# Gnao1 Guanine nucleotide-binding protein G(o) subunit alpha, Rattus norvegicus [P59215]

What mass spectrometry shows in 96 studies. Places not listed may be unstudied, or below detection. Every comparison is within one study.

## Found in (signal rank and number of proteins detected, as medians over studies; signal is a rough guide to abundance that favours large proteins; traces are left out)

- cerebellum molecular layer: no. 12 of 5100 (1 study)
- medial amygdala: no. 19 of 4500 (1 study)
- cerebral cortex: no. 24 of 3900 (1 study)
- nucleus accumbens: no. 38 of 5900 (2 studies, 27 to 49)
- cerebellar white matter: no. 36 of 4900 (1 study)
- medial prefrontal cortex: no. 39 of 4500 (1 study)
- neocortex: no. 38 of 3300 (1 study)
- brain: no. 39 of 3200 (9 studies, middle half 32 to 78)
- hippocampus: no. 46 of 4200 (10 studies, middle half 37 to 72)
- cortical neurons: no. 44 of 3300 (2 studies, 32 to 57)
- spinal cord: no. 84 of 5500 (4 studies, 56 to 230)
- frontal cortex: no. 110 of 5800 (2 studies, 51 to 160)
- spinal dorsal horn: no. 58 of 1700 (1 study)
- lateral septum: no. 100 of 3800 (1 study)
- trigeminal ganglion: no. 130 of 4800 (1 study)
- retina: no. 58 of 520 (2 studies, 26 to 91)
- INS-1 cells: no. 230 of 5000 (1 study)
- INS-1E cells: no. 260 of 6300 (2 studies, 150 to 370)
- visual cortex: no. 220 of 1900 (1 study)
- neurointermediate lobe of pituitary: no. 450 of 7400 (2 studies, 430 to 470)
- cultured neuronal cells: no. 440 of 6300 (1 study)
- INS-1 832/13 cells: no. 370 of 3200 (1 study)
- atrial cardiomyocytes: no. 560 of 4400 (1 study)
- left atrium: no. 860 of 5600 (1 study)
- cardiomyocytes: no. 680 of 3500 (4 studies, 550 to 1600)
- ependymal cells: no. 400 of 1100 (1 study)
- cochlea: no. 540 of 2000 (1 study)
- oligodendrocyte precursor cells: no. 710 of 3400 (1 study)
- right atrium: no. 930 of 5700 (1 study)
- PC12 cells: no. 820 of 3700 (2 studies, 610 to 1000)
- lung: no. 1100 of 5100 (3 studies, 1100 to 1200)
- cardiomyocyte-neuron co-culture: no. 760 of 2500 (1 study)
- heart ventricle: no. 870 of 2100 (1 study)
- colon: no. 860 of 1800 (1 study)
- spermatocytes: no. 1400 of 4300 (1 study)
- C6 cells: no. 800 of 1300 (1 study)
- testis: no. 1500 of 4200 (2 studies, 1300 to 1600)
- heart: no. 1500 of 4300 (8 studies, middle half 1200 to 1900)
- R28 cells: no. 1500 of 4200 (1 study)
- heart left ventricle: no. 1400 of 3300 (4 studies, 730 to 1800)
- glomerulus: no. 1900 of 6200 (1 study)
- left ventricle: no. 2100 of 5400 (1 study)
- skeletal muscle: no. 1800 of 3400 (1 study)
- right ventricle: no. 2200 of 5300 (1 study)
- kidney tubules: no. 2400 of 5900 (1 study)
- primitive heart tube: no. 3000 of 7100 (1 study)
- Sertoli cells: no. 2500 of 4400 (1 study)
- spermatids: no. 2600 of 4200 (1 study)
- heart primordium: no. 4000 of 7200 (1 study)
- bone marrow mesenchymal stromal cells: no. 4400 of 7300 (1 study)

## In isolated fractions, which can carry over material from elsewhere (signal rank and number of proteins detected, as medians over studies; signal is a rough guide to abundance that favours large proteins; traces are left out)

- hippocampus, synaptosomes: no. 11 of 2100 (1 study)
- cultured neurons, membranes: no. 22 of 2300 (1 study)
- INS-1E cells, membranes: no. 50 of 9300 (1 study)
- INS-1E cells, nucleus: no. 53 of 9300 (1 study)
- striatum, membranes: no. 30 of 2400 (1 study)
- hippocampus, synaptoneurosomes: no. 49 of 3800 (1 study)
- frontal cortex, synaptosomes: no. 110 of 6700 (1 study)
- prefrontal cortex, synaptosol: no. 50 of 850 (1 study)
- brain, synaptic vesicles: no. 86 of 2300 (2 studies, 80 to 93)
- prefrontal cortex, non-synaptic mitochondria: no. 65 of 960 (1 study)
- prefrontal cortex, cytosol: no. 120 of 1200 (2 studies)
- PC12 cells, culture medium: no. 160 of 1600 (2 studies, 110 to 210)
- cultured neuronal cells, culture medium: no. 240 of 2900 (1 study)
- forebrain, postsynaptic density lattice: no. 88 of 360 (1 study)
- forebrain, nucleus: no. 220 of 850 (1 study)
- cortical neurons, cell surface: no. 230 of 830 (1 study)
- INS-1E cells, cytoplasm: no. 840 of 6800 (1 study)
- cardiomyocytes, membranes and myofilaments: no. 420 of 1500 (1 study)
- right ventricle, mitochondria: no. 610 of 2500 (1 study)
- L6 myoblasts, membranes: no. 1600 of 6200 (1 study)

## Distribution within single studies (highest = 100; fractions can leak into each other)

- left atrium 100, right atrium 89, left ventricle 23, right ventricle 22
- brain 100, heart 2, lung 2, testis 1, down to kidney 1
- lung 100, testis 68, skeletal muscle 53, kidney 17
- fractions of INS-1E cells: nucleus 100, membranes 55, whole 25, cytoplasm 5

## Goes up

- heart tissue of rats | myocardial infarction vs sham operation, 15 days after operation | quantified only in MI day 15 (n=3)

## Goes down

- angiotumoroids of primary rat breast tumor cells co-cultured with adipose-derived microvascular fragments in low-attachment culture vs spheroids of primary rat breast tumor cells grown in low-attachment culture | angiotumoroid (tumor cells plus microvascular fragments) vs tumor cell spheroid | 1.8x (n=4)
- colon tissue of rats | TNBS-induced ulcerative colitis vs untreated control | 2.7x (n=3)
- neonatal rat ventricular myocytes in culture | Tbx18 transduction vs GFP transduction | 1.6x (n=5)

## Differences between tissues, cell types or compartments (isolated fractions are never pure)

- Rattus norvegicus brain | synaptic vesicle fraction vs synaptosome fraction | 1.5x lower (n=3)
- Rattus norvegicus | brain vs liver | quantified only in brain (n=3)
- Rattus norvegicus INS-1E cells | cytoplasm vs total lysate | 5.8x lower (n=3)
- Rattus norvegicus INS-1E cells | membrane fraction vs total lysate | 1.7x higher (n=3)
- Rattus norvegicus INS-1E cells | nucleus vs total lysate | 3.7x higher (n=3)
- heart tissue of rats | left atrium vs left ventricle | 4.1x higher (n=3)
- Rattus norvegicus | lung vs kidney | 5.4x higher (n=4)
- heart tissue of rats | right atrium vs right ventricle | 4x higher (n=3)
- Rattus norvegicus | leg muscle vs kidney | 3.4x higher (n=4)
- Rattus norvegicus | testis vs kidney | 4.1x higher (n=4)